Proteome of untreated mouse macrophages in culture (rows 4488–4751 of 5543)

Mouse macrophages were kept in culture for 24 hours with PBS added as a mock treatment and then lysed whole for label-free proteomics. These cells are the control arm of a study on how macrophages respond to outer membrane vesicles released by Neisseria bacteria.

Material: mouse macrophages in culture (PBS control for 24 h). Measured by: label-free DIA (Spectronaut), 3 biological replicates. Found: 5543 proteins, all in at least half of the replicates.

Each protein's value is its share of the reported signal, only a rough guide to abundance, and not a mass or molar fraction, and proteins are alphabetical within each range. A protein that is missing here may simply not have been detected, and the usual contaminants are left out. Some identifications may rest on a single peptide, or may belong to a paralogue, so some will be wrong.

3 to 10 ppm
gene,name
Aatf,Protein AATF
Abcd2,ATP-binding cassette sub-family D member 2
Actg1,"Actin, cytoplasmic 2"
Adh1,Alcohol dehydrogenase 1
Adhfe1,"Hydroxyacid-oxoacid transhydrogenase, mitochondrial"
Ak1,Adenylate kinase isoenzyme 1
Akap1,"A-kinase anchor protein 1, mitochondrial"
Akap8l,A-kinase anchor protein 8-like
Akap9,A-kinase anchor protein 9
Alg1,Chitobiosyldiphosphodolichol beta-mannosyltransferase
Alg3,"Dol-P-Man:Man(5)GlcNAc(2)-PP-Dol alpha-1,3-mannosyltransferase"
Amacr,Alpha-methylacyl-CoA racemase
Anapc13,Anaphase-promoting complex subunit 13
Anapc4,Anaphase-promoting complex subunit 4
Anapc7,Anaphase-promoting complex subunit 7
Angptl2,Angiopoietin-related protein 2
Ankmy2,Ankyrin repeat and MYND domain-containing protein 2
Arih2,E3 ubiquitin-protein ligase ARIH2
Armcx3,Armadillo repeat-containing X-linked protein 3
Asrgl1,Isoaspartyl peptidase/L-asparaginase
Atg2a,Autophagy-related protein 2 homolog A
Atxn7l3b,Ataxin-7-like protein 3B
Bag4,BAG family molecular chaperone regulator 4
Bckdhb,"2-oxoisovalerate dehydrogenase subunit beta, mitochondrial"
Bloc1s3,Biogenesis of lysosome-related organelles complex 1 subunit 3
Bnip3,BCL2/adenovirus E1B 19 kDa protein-interacting protein 3
Brms1,Breast cancer metastasis-suppressor 1 homolog
C2cd2,C2 domain-containing protein 2
C9orf72,Guanine nucleotide exchange factor C9orf72 homolog
Ca5b,"Carbonic anhydrase 5B, mitochondrial"
Cav1,Caveolin-1
Ccdc137,Coiled-coil domain-containing protein 137
Ccnd1,G1/S-specific cyclin-D1
Ccnt1,Cyclin-T1
Cdc27,Cell division cycle protein 27 homolog
Cdk18,Cyclin-dependent kinase 18
Cdkn2c,Cyclin-dependent kinase 4 inhibitor C
Cetn3,Centrin-3
Cfl2,Cofilin-2
Chst14,Carbohydrate sulfotransferase 14
Ckm,Creatine kinase M-type
Cldnd1,Claudin domain-containing protein 1
Clk3,Dual specificity protein kinase CLK3
Cmc2,COX assembly mitochondrial protein 2 homolog
Cox15,Heme A synthase COX15
Cox7a2l,"Cytochrome c oxidase subunit 7A2-like, mitochondrial"
Csad,Cysteine sulfinic acid decarboxylase
Csnk1g1,Casein kinase I isoform gamma-1
Csnk1g3,Casein kinase I isoform gamma-3
Ctr9,RNA polymerase-associated protein CTR9 homolog
Dcp1a,mRNA-decapping enzyme 1A
Ddx24,ATP-dependent RNA helicase DDX24
Ddx49,Probable ATP-dependent RNA helicase DDX49
Dennd1a,DENN domain-containing protein 1A
Dennd6a,Protein DENND6A
Dgat1,Diacylglycerol O-acyltransferase 1
Dhx8,ATP-dependent RNA helicase DHX8
Dicer1,Endoribonuclease Dicer
Dip2a,Disco-interacting protein 2 homolog A
Dip2b,Disco-interacting protein 2 homolog B
Dmxl1,DmX-like protein 1
Dnajc17,DnaJ homolog subfamily C member 17
Dnajc21,DnaJ homolog subfamily C member 21
Dnajc25,DnaJ homolog subfamily C member 25
Dpy19l1,Protein C-mannosyl-transferase DPY19L1
Dxo,Decapping and exoribonuclease protein
Ebag9,Receptor-binding cancer antigen expressed on SiSo cells
Edem1,ER degradation-enhancing alpha-mannosidase-like protein 1
Eed,Polycomb protein EED
Eif4enif1,Eukaryotic translation initiation factor 4E transporter
Elp4,Elongator complex protein 4
Ercc2,General transcription and DNA repair factor IIH helicase subunit XPD
Exosc2,Exosome complex component RRP4
Fam210a,Protein FAM210A
Fas,Tumor necrosis factor receptor superfamily member 6
Fbxo30,F-box only protein 30
Fbxo4,F-box only protein 4
Fez2,Fasciculation and elongation protein zeta-2
Fhip2b,FHF complex subunit HOOK-interacting protein 2B
Fig4,Polyphosphoinositide phosphatase
Fmn1,Formin-1
Fnbp1l,Formin-binding protein 1-like
Fntb,Protein farnesyltransferase subunit beta
Frmd4a,FERM domain-containing protein 4A
Fyco1,FYVE and coiled-coil domain-containing protein 1
Fyttd1,UAP56-interacting factor
Gabarap,Gamma-aminobutyric acid receptor-associated protein
Galnt4,Polypeptide N-acetylgalactosaminyltransferase 4
Gbp2,Guanylate-binding protein 2
Ggct,Gamma-glutamylcyclotransferase
Gpcpd1,Glycerophosphocholine phosphodiesterase GPCPD1
Gpt2,Alanine aminotransferase 2
Hacl1,2-hydroxyacyl-CoA lyase 1
Hbs1l,HBS1-like protein
Helz2,3'-5' exoribonuclease HELZ2
Hmbox1,Homeobox-containing protein 1
Hnmt,Histamine N-methyltransferase
Hps6,BLOC-2 complex member HPS6
Hsd3b7,3 beta-hydroxysteroid dehydrogenase type 7
Icmt,Protein-S-isoprenylcysteine O-methyltransferase
Ifit1,Antiviral innate immune response effector IFIT1
Igf2bp2,Insulin-like growth factor 2 mRNA-binding protein 2
Ints6,Integrator complex subunit 6
Jmjd8,JmjC domain-containing protein 8
Kif20a,Kinesin-like protein KIF20A
Kif3b,Kinesin-like protein KIF3B
Krt8,"Keratin, type II cytoskeletal 8"
Lbh,Protein LBH
Lrrc20,Leucine-rich repeat-containing protein 20
Lrrc41,Leucine-rich repeat-containing protein 41
Lrrc8d,Volume-regulated anion channel subunit LRRC8D
Lsm14b,Protein LSM14 homolog B
Malsu1,Mitochondrial assembly of ribosomal large subunit protein 1
Map3k20,Mitogen-activated protein kinase kinase kinase 20
Mapre2,Microtubule-associated protein RP/EB family member 2
Mea1,Male-enhanced antigen 1
Med19,Mediator of RNA polymerase II transcription subunit 19
Med23,Mediator of RNA polymerase II transcription subunit 23
Med30,Mediator of RNA polymerase II transcription subunit 30
Mepce,7SK snRNA methylphosphate capping enzyme
Mical2,[F-actin]-monooxygenase MICAL2
Mios,GATOR2 complex protein MIOS
Mlst8,Target of rapamycin complex subunit LST8
Mlycd,"Malonyl-CoA decarboxylase, mitochondrial"
Mmaa,"Methylmalonic aciduria type A homolog, mitochondrial"
Mob3a,MOB kinase activator 3A
Moxd1,DBH-like monooxygenase protein 1
Mrpl32,Large ribosomal subunit protein bL32m
Mrtfa,Myocardin-related transcription factor A
Mtcl2,Microtubule cross-linking factor 2
Mtif2,"Translation initiation factor IF-2, mitochondrial"
Myo10,Unconventional myosin-X
Myo7a,Unconventional myosin-VIIa
Mzt2,Mitotic-spindle organizing protein 2
Ndc80,Kinetochore protein NDC80 homolog
Nedd1,Protein NEDD1
Nfic,Nuclear factor 1 C-type
Nol8,Nucleolar protein 8
Nostrin,Nostrin
Nrbf2,Nuclear receptor-binding factor 2
Nudt3,Diphosphoinositol polyphosphate phosphohydrolase 1
P3h1,Prolyl 3-hydroxylase 1
Parp12,Protein mono-ADP-ribosyltransferase PARP12
Pcmtd1,Protein-L-isoaspartate O-methyltransferase domain-containing protein 1
Pcnt,Pericentrin
Pde3a,"cGMP-inhibited 3',5'-cyclic phosphodiesterase 3A"
Pdia5,Protein disulfide-isomerase A5
Phaf1,Phagosome assembly factor 1
Phip,PH-interacting protein
Phkb,Phosphorylase b kinase regulatory subunit beta
Phpt1,14 kDa phosphohistidine phosphatase
Pik3ca,"Phosphatidylinositol 4,5-bisphosphate 3-kinase catalytic subunit alpha isoform"
Plekhm1,Pleckstrin homology domain-containing family M member 1
Plk1,Serine/threonine-protein kinase PLK1
Pno1,RNA-binding protein PNO1
Pnpla8,Calcium-independent phospholipase A2-gamma
Pogz,Pogo transposable element with ZNF domain
Pole4,DNA polymerase epsilon subunit 4
Polr1b,DNA-directed RNA polymerase I subunit RPA2
Polr1e,DNA-directed RNA polymerase I subunit RPA49
Polr3c,DNA-directed RNA polymerase III subunit RPC3
Pou2f1,"POU domain, class 2, transcription factor 1"
Ppil2,RING-type E3 ubiquitin-protein ligase PPIL2
Ppip5k2,Inositol hexakisphosphate and diphosphoinositol-pentakisphosphate kinase 2
Prg2,Bone marrow proteoglycan
Prmt3,Protein arginine N-methyltransferase 3
Prrc2b,Protein PRRC2B
Ptcd2,"Pentatricopeptide repeat-containing protein 2, mitochondrial"
Q80WR5,UPF0688 protein C1orf174 homolog
Q8C5K5,Uncharacterized protein CXorf38 homolog
Q9CRC3,UPF0235 protein C15orf40 homolog
Q9QXA1,
Qtrt1,Queuine tRNA-ribosyltransferase catalytic subunit 1
R3hdm2,R3H domain-containing protein 2
Rab27a,Ras-related protein Rab-27A
Rad18,E3 ubiquitin-protein ligase RAD18
Rbbp9,Serine hydrolase RBBP9
Rbm4,RNA-binding protein 4
Rbsn,Rabenosyn-5
Rdh7,Retinol dehydrogenase 7
Rgs19,Regulator of G-protein signaling 19
Riok1,Serine/threonine-protein kinase RIO1
Rmdn3,Regulator of microtubule dynamics protein 3
Rnf181,E3 ubiquitin-protein ligase RNF181
Rogdi,Protein rogdi homolog
Rpia,Ribose-5-phosphate isomerase
Rrp15,RRP15-like protein
Rspry1,RING finger and SPRY domain-containing protein 1
Rsrc1,Serine/Arginine-related protein 53
Rsrc2,Arginine/serine-rich coiled-coil protein 2
Runx1,Runt-related transcription factor 1
Sars2,"Serine--tRNA ligase, mitochondrial"
Sccpdh,Saccharopine dehydrogenase-like oxidoreductase
Scoc,Short coiled-coil protein
Scrn3,Secernin-3
Sdad1,Protein SDA1 homolog
Sdf2,Stromal cell-derived factor 2
Selenok,Selenoprotein K
Setd7,Histone-lysine N-methyltransferase SETD7
Sfr1,Swi5-dependent recombination DNA repair protein 1 homolog
Sh3bp2,SH3 domain-binding protein 2
Shcbp1,SHC SH2 domain-binding protein 1
Slc16a1,Monocarboxylate transporter 1
Slc22a4,Solute carrier family 22 member 4
Slc25a15,Mitochondrial ornithine transporter 1
Slc25a40,Mitochondrial glutathione transporter SLC25A40
Slc39a7,Zinc transporter SLC39A7
Slc9a1,Sodium/hydrogen exchanger 1
Slc9a8,Sodium/hydrogen exchanger 8
Slirp,"SRA stem-loop-interacting RNA-binding protein, mitochondrial"
Smn1,Survival motor neuron protein
Sms,Spermine synthase
Snip1,Smad nuclear-interacting protein 1
Sp1,Transcription factor Sp1
Spg7,Mitochondrial inner membrane m-AAA protease component paraplegin
Spin1,Spindlin-1
Ssh3,Protein phosphatase Slingshot homolog 3
Stard3,StAR-related lipid transfer protein 3
Stau2,Double-stranded RNA-binding protein Staufen homolog 2
Stk11,Serine/threonine-protein kinase STK11
Stn1,CST complex subunit STN1
Suox,"Sulfite oxidase, mitochondrial"
Taf6,Transcription initiation factor TFIID subunit 6
Tbc1d20,TBC1 domain family member 20
Tbc1d2b,TBC1 domain family member 2B
Tcf25,Ribosome quality control complex subunit TCF25
Terf2ip,Telomeric repeat-binding factor 2-interacting protein 1
Tfcp2,Alpha-globin transcription factor CP2
Tgfbrap1,Transforming growth factor-beta receptor-associated protein 1
Tgoln1/Tgoln2,Trans-Golgi network integral membrane protein 1
Tgs1,Trimethylguanosine synthase
Thada,tRNA (32-2'-O)-methyltransferase regulator THADA
Thbs1,Thrombospondin-1
Thg1l,Probable tRNA(His) guanylyltransferase
Thtpa,Thiamine-triphosphatase
Tlr3,Toll-like receptor 3
Tmem177,Transmembrane protein 177
Tmem35b,Transmembrane protein 35B
Tmem41b,Transmembrane protein 41B
Tmem63a,Mechanosensitive cation channel TMEM63A
Tnrc6b,Trinucleotide repeat-containing gene 6B protein
Tpst2,Protein-tyrosine sulfotransferase 2
Tsc1,Hamartin
Tsen15,tRNA-splicing endonuclease subunit Sen15
Ttc3,E3 ubiquitin-protein ligase TTC3
Ttc39b,Tetratricopeptide repeat protein 39B
Ttc39c,Tetratricopeptide repeat protein 39C
Tut1,Speckle targeted PIP5K1A-regulated poly(A) polymerase
Tvp23b,Golgi apparatus membrane protein TVP23 homolog B
Txlng,Gamma-taxilin
Ubac1,Ubiquitin-associated domain-containing protein 1
Ube2e3/Ube2e2,Ubiquitin-conjugating enzyme E2 E3
Ube2f,NEDD8-conjugating enzyme UBE2F
Ubl5,Ubiquitin-like protein 5
Ubr1,E3 ubiquitin-protein ligase UBR1
Usp16,Ubiquitin carboxyl-terminal hydrolase 16
Usp34,Ubiquitin carboxyl-terminal hydrolase 34
Utp23,rRNA-processing protein UTP23 homolog
Utp3,Something about silencing protein 10
Vps37b,Vacuolar protein sorting-associated protein 37B
Wdr45,WD repeat domain phosphoinositide-interacting protein 4
Ythdc1,YTH domain-containing protein 1
Znf622,Cytoplasmic 60S subunit biogenesis factor ZNF622
Zwilch,Protein zwilch homolog